== Whole-cell proteome of embryonic mouse neural stem cells (rows 1–408 of 8993) ==

Neural stem cells from embryonic day 12 mouse were lysed whole and their proteins measured by label-free data-independent mass spectrometry. This unfractionated input is the reference for a study that separated the same cells into nuclear and cytosolic fractions to find which cytoskeletal proteins, such as the microtubule-associated protein MAP1B, also reside in the nucleus.

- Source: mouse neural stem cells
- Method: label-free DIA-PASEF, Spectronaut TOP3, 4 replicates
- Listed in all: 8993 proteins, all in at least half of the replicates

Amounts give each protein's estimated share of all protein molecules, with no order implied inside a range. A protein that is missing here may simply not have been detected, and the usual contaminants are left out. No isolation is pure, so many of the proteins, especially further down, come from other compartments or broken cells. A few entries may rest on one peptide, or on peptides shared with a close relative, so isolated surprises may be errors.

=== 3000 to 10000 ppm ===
gene	accession	protein_name
Atp5f1a	Q03265	ATP synthase F(1) complex subunit alpha, mitochondrial
Eef1a1	P10126	Elongation factor 1-alpha 1
Eno1	P17182	Alpha-enolase
H1-3	P43277	Histone H1.3
H1-5	P43276	Histone H1.5
Hnrnpk	P61979	Heterogeneous nuclear ribonucleoprotein K
Hsp90ab1	P11499	Heat shock protein HSP 90-beta
Hspa8	P63017	Heat shock cognate 71 kDa protein
Ldha	P06151	L-lactate dehydrogenase A chain
Marcks	P26645	Myristoylated alanine-rich C-kinase substrate
Pcbp1	P60335	Poly(rC)-binding protein 1
Pkm	P52480	Pyruvate kinase PKM
Rps3	P62908	Small ribosomal subunit protein uS3
Rpsa	P14206	Small ribosomal subunit protein uS2
Tubb4b	P68372	Tubulin beta-4B chain
Tubb5	P99024	Tubulin beta-5 chain

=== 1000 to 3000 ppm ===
gene	protein_id	description
Actb	P60710	Actin, cytoplasmic 1
Actg1	P63260	Actin, cytoplasmic 2
Aldoa	P05064	Fructose-bisphosphate aldolase A
Anp32b	Q9EST5	Acidic leucine-rich nuclear phosphoprotein 32 family member B
Asxl1	P59598	Polycomb group protein ASXL1
Atp5f1b	P56480	ATP synthase F(1) complex catalytic subunit beta, mitochondrial
Basp1	Q91XV3	Brain acid soluble protein 1
Caprin1	Q60865	Caprin-1
Cct2	P80314	T-complex protein 1 subunit beta
Cct3	P80318	T-complex protein 1 subunit gamma
Cct4	P80315	T-complex protein 1 subunit delta
Cct5	P80316	T-complex protein 1 subunit epsilon
Cct7	P80313	T-complex protein 1 subunit eta
Cct8	P42932	T-complex protein 1 subunit theta
Cfl1	P18760	Cofilin-1
Ckb	Q04447	Creatine kinase B-type
Cnn3	Q9DAW9	Calponin-3
Cs	Q9CZU6	Citrate synthase, mitochondrial
Ddx5	Q61656	Probable ATP-dependent RNA helicase DDX5
Dpysl2	O08553	Dihydropyrimidinase-related protein 2
Eef1d	P57776	Elongation factor 1-delta
Eef1g	Q9D8N0	Elongation factor 1-gamma
Eef2	P58252	Elongation factor 2
Eif4a1	P60843	Eukaryotic initiation factor 4A-I
Fasn	P19096	Fatty acid synthase
Fau	P62862	Ubiquitin-like FUBI-ribosomal protein eS30 fusion protein
Fkbp3	Q62446	Peptidyl-prolyl cis-trans isomerase FKBP3
Fkbp4	P30416	Peptidyl-prolyl cis-trans isomerase FKBP4
Fscn1	Q61553	Fascin
Fubp1	Q91WJ8	Far upstream element-binding protein 1
Fus	P56959	RNA-binding protein FUS
Gapdh	P16858	Glyceraldehyde-3-phosphate dehydrogenase
Got2	P05202	Aspartate aminotransferase, mitochondrial
H1-2	P15864	Histone H1.2
H1-4	P43274	Histone H1.4
Hmgb1	P63158	High mobility group protein B1
Hmgb2	P30681	High mobility group protein B2
Hmgb3	O54879	High mobility group protein B3
Hnrnpa0	Q9CX86	Heterogeneous nuclear ribonucleoprotein A0
Hnrnpa1	P49312	Heterogeneous nuclear ribonucleoprotein A1
Hnrnpa2b1	O88569	Heterogeneous nuclear ribonucleoproteins A2/B1
Hnrnpa3	Q8BG05	Heterogeneous nuclear ribonucleoprotein A3
Hnrnpc	Q9Z204	Heterogeneous nuclear ribonucleoproteins C1/C2
Hnrnpd	Q60668	Heterogeneous nuclear ribonucleoprotein D0
Hnrnph1	O35737	Heterogeneous nuclear ribonucleoprotein H
Hnrnpm	Q9D0E1	Heterogeneous nuclear ribonucleoprotein M
Hnrnpu	Q8VEK3	Heterogeneous nuclear ribonucleoprotein U
Hsp90aa1	P07901	Heat shock protein HSP 90-alpha
Hsp90b1	P08113	Endoplasmin
Hspa5	P20029	Endoplasmic reticulum chaperone BiP
Hspd1	P63038	60 kDa heat shock protein, mitochondrial
Ipo5	Q8BKC5	Importin-5
Khsrp	Q3U0V1	Far upstream element-binding protein 2
Kpnb1	P70168	Importin subunit beta-1
Ldhb	P16125	L-lactate dehydrogenase B chain
Lmnb1	P14733	Lamin-B1
Map1b	P14873	Microtubule-associated protein 1B
Map3k19	E9Q3S4	Mitogen-activated protein kinase kinase kinase 19
Marcksl1	P28667	MARCKS-related protein
Mcm3	P25206	DNA replication licensing factor MCM3
Mdh1	P14152	Malate dehydrogenase, cytoplasmic
Mdh2	P08249	Malate dehydrogenase, mitochondrial
Mif	P34884	Macrophage migration inhibitory factor
Nap1l1	P28656	Nucleosome assembly protein 1-like 1
Nasp	Q99MD9	Nuclear autoantigenic sperm protein
Ncl	P09405	Nucleolin
Nedd4	P46935	E3 ubiquitin-protein ligase NEDD4
Nes	Q6P5H2	Nestin
Npm1	Q61937	Nucleophosmin
Nudc	O35685	Nuclear migration protein nudC
P4hb	P09103	Protein disulfide-isomerase
Pa2g4	P50580	Proliferation-associated protein 2G4
Pabpc1	P29341	Polyadenylate-binding protein 1
Paics	Q9DCL9	Bifunctional phosphoribosylaminoimidazole carboxylase/phosphoribosylaminoimidazole succinocarboxamide synthetase
Pcbp2	Q61990	Poly(rC)-binding protein 2
Pcna	P17918	Proliferating cell nuclear antigen
Pdia3	P27773	Protein disulfide-isomerase A3
Pdia6	Q922R8	Protein disulfide-isomerase A6
Pgam1	Q9DBJ1	Phosphoglycerate mutase 1
Pgk1	P09411	Phosphoglycerate kinase 1
Phb1	P67778	Prohibitin 1
Phgdh	Q61753	D-3-phosphoglycerate dehydrogenase
Ppia	P17742	Peptidyl-prolyl cis-trans isomerase A
Ppid	Q9CR16	Peptidyl-prolyl cis-trans isomerase D
Prdx2	Q61171	Peroxiredoxin-2
Prmt1	Q9JIF0	Protein arginine N-methyltransferase 1
Prph	P15331	Peripherin
Psat1	Q99K85	Phosphoserine aminotransferase
Rack1	P68040	Small ribosomal subunit protein RACK1
Ran	P62827	GTP-binding nuclear protein Ran
Ranbp1	P34022	Ran-specific GTPase-activating protein
Rcc2	Q8BK67	Protein RCC2
Rpl10a	P53026	Large ribosomal subunit protein uL1
Rpl11	Q9CXW4	Large ribosomal subunit protein uL5
Rpl13	P47963	Large ribosomal subunit protein eL13
Rpl13a	P19253	Large ribosomal subunit protein uL13
Rpl14	Q9CR57	Large ribosomal subunit protein eL14
Rpl17	Q9CPR4	Large ribosomal subunit protein uL22
Rpl18	P35980	Large ribosomal subunit protein eL18
Rpl18a	P62717	Large ribosomal subunit protein eL20
Rpl22	P67984	Large ribosomal subunit protein eL22
Rpl23	P62830	Large ribosomal subunit protein uL14
Rpl23a	P62751	Large ribosomal subunit protein uL23
Rpl24	Q8BP67	Large ribosomal subunit protein eL24
Rpl31	P62900	Large ribosomal subunit protein eL31
Rpl35a	O55142	Large ribosomal subunit protein eL33
Rpl36	P47964	Large ribosomal subunit protein eL36
Rpl36a	P83882	Large ribosomal subunit protein eL42
Rpl38	Q9JJI8	Large ribosomal subunit protein eL38
Rpl4	Q9D8E6	Large ribosomal subunit protein uL4
Rpl5	P47962	Large ribosomal subunit protein uL18
Rpl6	P47911	Large ribosomal subunit protein eL6
Rpl7	P14148	Large ribosomal subunit protein uL30
Rpl7a	P12970	Large ribosomal subunit protein eL8
Rpl9	P51410	Large ribosomal subunit protein uL6
Rplp0	P14869	Large ribosomal subunit protein uL10
Rps11	P62281	Small ribosomal subunit protein uS17
Rps13	P62301	Small ribosomal subunit protein uS15
Rps14	P62264	Small ribosomal subunit protein uS11
Rps15a	P62245	Small ribosomal subunit protein uS8
Rps16	P14131	Small ribosomal subunit protein uS9
Rps17	P63276	Small ribosomal subunit protein eS17
Rps18	P62270	Small ribosomal subunit protein uS13
Rps19	Q9CZX8	Small ribosomal subunit protein eS19
Rps2	P25444	Small ribosomal subunit protein uS5
Rps20	P60867	Small ribosomal subunit protein uS10
Rps25	P62852	Small ribosomal subunit protein eS25
Rps3a	P97351	Small ribosomal subunit protein eS1
Rps4x	P62702	Small ribosomal subunit protein eS4
Rps6	P62754	Small ribosomal subunit protein eS6
Rps7	P62082	Small ribosomal subunit protein eS7
Rps8	P62242	Small ribosomal subunit protein eS8
Rps9	Q6ZWN5	Small ribosomal subunit protein uS4
Serbp1	Q9CY58	SERPINE1 mRNA-binding protein 1
Serpinh1	P19324	Serpin H1
Set	Q9EQU5	Protein SET
Sfpq	Q8VIJ6	Splicing factor, proline- and glutamine-rich
Slc25a3	Q8VEM8	Solute carrier family 25 member 3
Slc25a5	P51881	ADP/ATP translocase 2
Srsf2	Q62093	Serine/arginine-rich splicing factor 2
Srsf7	Q8BL97	Serine/arginine-rich splicing factor 7
St13	Q99L47	Hsc70-interacting protein
Stip1	Q60864	Stress-induced-phosphoprotein 1
Tardbp	Q921F2	TAR DNA-binding protein 43
Tcp1	P11983	T-complex protein 1 subunit alpha
Tkt	P40142	Transketolase
Tpi1	P17751	Triosephosphate isomerase
Trim28	Q62318	Transcription intermediary factor 1-beta
Tubb2b	Q9CWF2	Tubulin beta-2B chain
Vcp	Q01853	Transitional endoplasmic reticulum ATPase
Vim	P20152	Vimentin
Ywhab	Q9CQV8	14-3-3 protein beta/alpha
Ywhae	P62259	14-3-3 protein epsilon
Ywhag	P61982	14-3-3 protein gamma
Ywhaq	P68254	14-3-3 protein theta
Ywhaz	P63101	14-3-3 protein zeta/delta

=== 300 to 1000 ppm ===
gene	protein_id	protein
Acly	Q91V92	ATP-citrate synthase
Aco2	Q99KI0	Aconitate hydratase, mitochondrial
Adh5	P28474	Alcohol dehydrogenase class-3
Adrm1	Q9JKV1	Proteasomal ubiquitin receptor ADRM1
Afdn	Q9QZQ1	Afadin
Ahcy	P50247	Adenosylhomocysteinase
Anp32e	P97822	Acidic leucine-rich nuclear phosphoprotein 32 family member E
Apex1	P28352	DNA repair nuclease/redox regulator APEX1
Api5	O35841	Apoptosis inhibitor 5
Arf4	P61750	ADP-ribosylation factor 4
Arhgdia	Q99PT1	Rho GDP-dissociation inhibitor 1
Arpc4	P59999	Actin-related protein 2/3 complex subunit 4
Asap2	Q7SIG6	Arf-GAP with SH3 domain, ANK repeat and PH domain-containing protein 2
Atp2a2	O55143	Sarcoplasmic/endoplasmic reticulum calcium ATPase 2
Atp5f1c	Q91VR2	ATP synthase F(1) complex subunit gamma, mitochondrial
Atp5me	Q06185	ATP synthase F(0) complex subunit e, mitochondrial
Atp5pd	Q9DCX2	ATP synthase peripheral stalk subunit d, mitochondrial
Atxn10	P28658	Ataxin-10
Blmh	Q8R016	Bleomycin hydrolase
Bub3	Q9WVA3	Mitotic checkpoint protein BUB3
Bzw1	Q9CQC6	eIF5-mimic protein 2
C1qbp	O35658	Complement component 1 Q subcomponent-binding protein, mitochondrial
Cacybp	Q9CXW3	Calcyclin-binding protein
Cad	B2RQC6	Multifunctional protein CAD
Calr	P14211	Calreticulin
Calu	O35887	Calumenin
Cand1	Q6ZQ38	Cullin-associated NEDD8-dissociated protein 1
Canx	P35564	Calnexin
Cct6a	P80317	T-complex protein 1 subunit zeta
Cdk1	P11440	Cyclin-dependent kinase 1
Cdkn2aip	Q8BI72	CDKN2A-interacting protein
Clic1	Q9Z1Q5	Chloride intracellular channel protein 1
Cltc	Q68FD5	Clathrin heavy chain 1
Cox4i1	P19783	Cytochrome c oxidase subunit 4 isoform 1, mitochondrial
Cox5a	P12787	Cytochrome c oxidase subunit 5A, mitochondrial
Cox6c	Q9CPQ1	Cytochrome c oxidase subunit 6C
Crmp1	P97427	Dihydropyrimidinase-related protein 1
Cse1l	Q9ERK4	Exportin-2
Dars1	Q922B2	Aspartate--tRNA ligase, cytoplasmic
Dbn1	Q9QXS6	Drebrin
Dcx	O88809	Neuronal migration protein doublecortin
Ddah2	Q99LD8	Putative hydrolase DDAH2
Ddb1	Q3U1J4	DNA damage-binding protein 1
Ddx1	Q91VR5	ATP-dependent RNA helicase DDX1
Ddx17	Q501J6	Probable ATP-dependent RNA helicase DDX17
Ddx39b	Q9Z1N5	Spliceosome RNA helicase Ddx39b
Des	P31001	Desmin
Dhfr	P00375	Dihydrofolate reductase
Dhx15	O35286	ATP-dependent RNA helicase DHX15
Dhx9	O70133	ATP-dependent RNA helicase A
Dnaja1	P63037	DnaJ homolog subfamily A member 1
Dnaja2	Q9QYJ0	DnaJ homolog subfamily A member 2
Dnajc9	Q91WN1	DnaJ homolog subfamily C member 9
Dpysl3	Q62188	Dihydropyrimidinase-related protein 3
Dpysl5	Q9EQF6	Dihydropyrimidinase-related protein 5
Dstn	Q9R0P5	Destrin
Dync1h1	Q9JHU4	Cytoplasmic dynein 1 heavy chain 1
Dynll1	P63168	Dynein light chain 1, cytoplasmic
Eef1b	O70251	Elongation factor 1-beta
Efnb1	P52795	Ephrin-B1
Eif2s2	Q99L45	Eukaryotic translation initiation factor 2 subunit 2
Eif3a	P23116	Eukaryotic translation initiation factor 3 subunit A
Eif3b	Q8JZQ9	Eukaryotic translation initiation factor 3 subunit B
Eif3c	Q8R1B4	Eukaryotic translation initiation factor 3 subunit C
Eif3e	P60229	Eukaryotic translation initiation factor 3 subunit E
Eif3g	Q9Z1D1	Eukaryotic translation initiation factor 3 subunit G
Eif3l	Q8QZY1	Eukaryotic translation initiation factor 3 subunit L
Eif4a3	Q91VC3	Eukaryotic initiation factor 4A-III
Eif4b	Q8BGD9	Eukaryotic translation initiation factor 4B
Eif4g1	Q6NZJ6	Eukaryotic translation initiation factor 4 gamma 1
Eif4g2	Q62448	Eukaryotic translation initiation factor 4 gamma 2
Eif4h	Q9WUK2	Eukaryotic translation initiation factor 4H
Eif5a	P63242	Eukaryotic translation initiation factor 5A-1
Elavl1	P70372	ELAV-like protein 1
Erh	P84089	Enhancer of rudimentary homolog
Fen1	P39749	Flap endonuclease 1
Flna	Q8BTM8	Filamin-A
G3bp1	P97855	Ras GTPase-activating protein-binding protein 1
Ganab	Q8BHN3	Neutral alpha-glucosidase AB
Gart	Q64737	Trifunctional purine biosynthetic protein adenosine-3
Gdi2	Q61598	Rab GDP dissociation inhibitor beta
Glrx3	Q9CQM9	Glutaredoxin-3
Gmps	Q3THK7	GMP synthase [glutamine-hydrolyzing]
Gnai2	P08752	Guanine nucleotide-binding protein G(i) subunit alpha-2
Gpi	P06745	Glucose-6-phosphate isomerase
H1-1	P43275	Histone H1.1
H4c1	P62806	Histone H4
Hdgf	P51859	Hepatoma-derived growth factor
Hint1	P70349	Adenosine 5'-monophosphoramidase HINT1
Hmgcs1	Q8JZK9	Hydroxymethylglutaryl-CoA synthase, cytoplasmic
Hnrnpab	Q99020	Heterogeneous nuclear ribonucleoprotein A/B
Hnrnpdl	Q9Z130	Heterogeneous nuclear ribonucleoprotein D-like
Hnrnpf	Q9Z2X1	Heterogeneous nuclear ribonucleoprotein F
Hnrnpul2	Q00PI9	Heterogeneous nuclear ribonucleoprotein U-like protein 2
Hspa1l	P16627	Heat shock 70 kDa protein 1-like
Hspa4	Q61316	Heat shock 70 kDa protein 4
Hspa9	P38647	Stress-70 protein, mitochondrial
Hsph1	Q61699	Heat shock protein 105 kDa
Idh2	P54071	Isocitrate dehydrogenase [NADP], mitochondrial
Igf2bp1	O88477	Insulin-like growth factor 2 mRNA-binding protein 1
Ipo7	Q9EPL8	Importin-7
Itpr2	Q9Z329	Inositol 1,4,5-trisphosphate-gated calcium channel ITPR2
Kars1	Q99MN1	Lysine--tRNA ligase
Khdrbs1	Q60749	KH domain-containing, RNA-binding, signal transduction-associated protein 1
Kpna2	P52293	Importin subunit alpha-1
Lig1	P37913	DNA ligase 1
Lrrc59	Q922Q8	Leucine-rich repeat-containing protein 59
Map2	P20357	Microtubule-associated protein 2
Mapk1	P63085	Mitogen-activated protein kinase 1
Mapre1	Q61166	Microtubule-associated protein RP/EB family member 1
Matr3	Q8K310	Matrin-3
Mcm2	P97310	DNA replication licensing factor MCM2
Mcm4	P49717	DNA replication licensing factor MCM4
Mcm5	P49718	DNA replication licensing factor MCM5
Mcm6	P97311	DNA replication licensing factor MCM6
Mcm7	Q61881	DNA replication licensing factor MCM7
Mdk	P12025	Midkine
Msi1	Q61474	RNA-binding protein Musashi homolog 1
Mthfd1	Q922D8	C-1-tetrahydrofolate synthase, cytoplasmic
Mybbp1a	Q7TPV4	Myb-binding protein 1A
Myef2	Q8C854	Myelin expression factor 2
Myh10	Q61879	Myosin-10
Myl12b	Q3THE2	Myosin regulatory light chain 12B
Nme1	P15532	Nucleoside diphosphate kinase A
Nme2	Q01768	Nucleoside diphosphate kinase B
Nudt21	Q9CQF3	Cleavage and polyadenylation specificity factor subunit 5
Nup93	Q8BJ71	Nuclear pore complex protein Nup93
Pafah1b1	P63005	Platelet-activating factor acetylhydrolase IB subunit beta
Pafah1b2	Q61206	Platelet-activating factor acetylhydrolase IB subunit alpha2
Pafah1b3	Q61205	Platelet-activating factor acetylhydrolase IB subunit alpha1
Park7	Q99LX0	Parkinson disease protein 7 homolog
Pbp2	Q8VIN1	Phosphatidylethanolamine-binding protein 2
Pdia4	P08003	Protein disulfide-isomerase A4
Pebp1	P70296	Phosphatidylethanolamine-binding protein 1
Pfn1	P62962	Profilin-1
Pgd	Q9DCD0	6-phosphogluconate dehydrogenase, decarboxylating
Pgls	Q9CQ60	6-phosphogluconolactonase
Phb2	O35129	Prohibitin-2
Ppib	P24369	Peptidyl-prolyl cis-trans isomerase B
Ppp2ca	P63330	Serine/threonine-protein phosphatase 2A catalytic subunit alpha isoform
Ppp2r1a	Q76MZ3	Serine/threonine-protein phosphatase 2A 65 kDa regulatory subunit A alpha isoform
Prdx1	P35700	Peroxiredoxin-1
Prdx6	O08709	Peroxiredoxin-6
Prmt5	Q8CIG8	Protein arginine N-methyltransferase 5
Prpf19	Q99KP6	Pre-mRNA-processing factor 19
Psma1	Q9R1P4	Proteasome subunit alpha type-1
Psma4	Q9R1P0	Proteasome subunit alpha type-4
Psma5	Q9Z2U1	Proteasome subunit alpha type-5
Psma6	Q9QUM9	Proteasome subunit alpha type-6
Psma7	Q9Z2U0	Proteasome subunit alpha type-7
Psmc5	P62196	26S proteasome regulatory subunit 8
Psmc6	P62334	26S proteasome regulatory subunit 10B
Psmd3	P14685	26S proteasome non-ATPase regulatory subunit 3
Psmd7	P26516	26S proteasome non-ATPase regulatory subunit 7
Psph	Q99LS3	Phosphoserine phosphatase
Ptbp1	P17225	Polypyrimidine tract-binding protein 1
Ptbp2	Q91Z31	Polypyrimidine tract-binding protein 2
Ptges3	Q9R0Q7	Prostaglandin E synthase 3
Ptma	P26350	Prothymosin alpha
Qki	Q9QYS9	KH domain-containing RNA-binding protein QKI
Rangap1	P46061	Ran GTPase-activating protein 1
Rbbp4	Q60972	Histone-binding protein RBBP4
Rbm14	Q8C2Q3	RNA-binding protein 14
Rbm39	Q8VH51	RNA-binding protein 39
Rpl12	P35979	Large ribosomal subunit protein uL11
Rpl15	Q9CZM2	Large ribosomal subunit protein eL15
Rpl19	P84099	Large ribosomal subunit protein eL19
Rpl21	O09167	Large ribosomal subunit protein eL21
Rpl26	P61255	Large ribosomal subunit protein uL24
Rpl27	P61358	Large ribosomal subunit protein eL27
Rpl27a	P14115	Large ribosomal subunit protein uL15
Rpl28	P41105	Large ribosomal subunit protein eL28
Rpl3	P27659	Large ribosomal subunit protein uL3
Rpl30	P62889	Large ribosomal subunit protein eL30
Rpl32	P62911	Large ribosomal subunit protein eL32
Rpl35	Q6ZWV7	Large ribosomal subunit protein uL29
Rpl8	P62918	Large ribosomal subunit protein uL2
Rplp2	P99027	Large ribosomal subunit protein P2
Rpn1	Q91YQ5	Dolichyl-diphosphooligosaccharide--protein glycosyltransferase subunit 1
Rps10	P63325	Small ribosomal subunit protein eS10
Rps12	P63323	Small ribosomal subunit protein eS12
Rps15	P62843	Small ribosomal subunit protein uS19
Rps23	P62267	Small ribosomal subunit protein uS12
Rps24	P62849	Small ribosomal subunit protein eS24
Rps26	P62855	Small ribosomal subunit protein eS26
Rps27	Q6ZWU9	Small ribosomal subunit protein eS27
Rps5	P97461	Small ribosomal subunit protein uS7
Rrm1	P07742	Ribonucleoside-diphosphate reductase large subunit
Rtn4	Q99P72	Reticulon-4
Rttn	Q8R4Y8	Rotatin
Ruvbl1	P60122	RuvB-like 1
Ruvbl2	Q9WTM5	RuvB-like 2
Sae1	Q9R1T2	SUMO-activating enzyme subunit 1
Sarnp	Q9D1J3	SAP domain-containing ribonucleoprotein
Septin7	O55131	Septin-7
Septin9	Q80UG5	Septin-9
Sgta	Q8BJU0	Small glutamine-rich tetratricopeptide repeat-containing protein alpha
Shmt2	Q9CZN7	Serine hydroxymethyltransferase, mitochondrial
Skp1	Q9WTX5	S-phase kinase-associated protein 1
Slc25a4	P48962	ADP/ATP translocase 1
Snrnp200	Q6P4T2	U5 small nuclear ribonucleoprotein 200 kDa helicase
Snrnp70	Q62376	U1 small nuclear ribonucleoprotein 70 kDa
Snrpa	Q62189	U1 small nuclear ribonucleoprotein A
Snrpa1	P57784	U2 small nuclear ribonucleoprotein A'
Srsf1	Q6PDM2	Serine/arginine-rich splicing factor 1
Srsf3	P84104	Serine/arginine-rich splicing factor 3
Srsf5	O35326	Serine/arginine-rich splicing factor 5
Srsf6	Q3TWW8	Serine/arginine-rich splicing factor 6
Ssb	P32067	Lupus La protein homolog
Stmn1	P54227	Stathmin
Sub1	P11031	Activated RNA polymerase II transcriptional coactivator p15
Sugt1	Q9CX34	Protein SGT1 homolog
Syncrip	Q7TMK9	Heterogeneous nuclear ribonucleoprotein Q
Taldo1	Q93092	Transaldolase
Tmpo	Q61029	Lamina-associated polypeptide 2, isoforms beta/delta/epsilon/gamma
Tmprss13	Q5U405	Transmembrane protease serine 13
Tpm3	P21107	Tropomyosin alpha-3 chain
Tpm4	Q6IRU2	Tropomyosin alpha-4 chain
Tpt1	P63028	Translationally-controlled tumor protein
Tra2b	P62996	Transformer-2 protein homolog beta
Tuba8	Q9JJZ2	Tubulin alpha-8 chain
Tubb3	Q9ERD7	Tubulin beta-3 chain
Tufm	Q8BFR5	Elongation factor Tu, mitochondrial
Txnrd1	Q9JMH6	Thioredoxin reductase 1, cytoplasmic
U2af2	P26369	Splicing factor U2AF 65 kDa subunit
Uba1	Q02053	Ubiquitin-like modifier-activating enzyme 1
Ube2c	Q9D1C1	Ubiquitin-conjugating enzyme E2 C
Ube2m	P61082	NEDD8-conjugating enzyme Ubc12
Uchl1	Q9R0P9	Ubiquitin carboxyl-terminal hydrolase isozyme L1
Uqcrc1	Q9CZ13	Cytochrome b-c1 complex subunit 1, mitochondrial
Uqcrc2	Q9DB77	Cytochrome b-c1 complex subunit 2, mitochondrial
Usp5	P56399	Ubiquitin carboxyl-terminal hydrolase 5
Vars1	Q9Z1Q9	Valine--tRNA ligase
Ybx1	P62960	Y-box-binding protein 1
Ywhah	P68510	14-3-3 protein eta
Znf207	Q9JMD0	BUB3-interacting and GLEBS motif-containing protein ZNF207

The most abundant proteins are the usual high-copy cellular machinery: beta-tubulins, glycolytic enzymes (Pkm, Eno1, Ldha, Gapdh, Pgk1, Aldoa), chaperones and many ribosomal proteins. Vimentin and MARCKS, both common in neural progenitors, also rank high.